**ZEAMMB73_Zm00001d014073 – 60S ribosomal protein L23, Zea mays [A0A1D6GPR5]**

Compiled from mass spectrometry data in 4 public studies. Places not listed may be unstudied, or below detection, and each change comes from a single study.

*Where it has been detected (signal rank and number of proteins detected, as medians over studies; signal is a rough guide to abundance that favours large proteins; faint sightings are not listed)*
  root (Zea mays with Herbaspirillum seropedicae); rank 240 of 1000 (1 study)
  root; rank 470 of 3700 (2 studies, 380 to 560)
  leaf (Zea mays with Bipolaris maydis); rank 370 of 680 (1 study)